Bos taurus Troponin T fast skeletal muscle type (Tnnt3)

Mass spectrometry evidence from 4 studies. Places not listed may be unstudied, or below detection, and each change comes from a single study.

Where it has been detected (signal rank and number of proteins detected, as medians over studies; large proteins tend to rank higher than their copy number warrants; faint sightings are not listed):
longissimus thoracis muscle — no. 17 of 600 (1 study)
skeletal muscle — no. 22 of 580 (2 studies, 18 to 26)
myoblasts — no. 1400 of 4800 (1 study)

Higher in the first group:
conventional differentiation medium vs undifferentiated myoblasts in myoblast medium [primary bovine myoblast lines derived from skeletal muscle and expanded in culture]: 3.1-fold (n=2)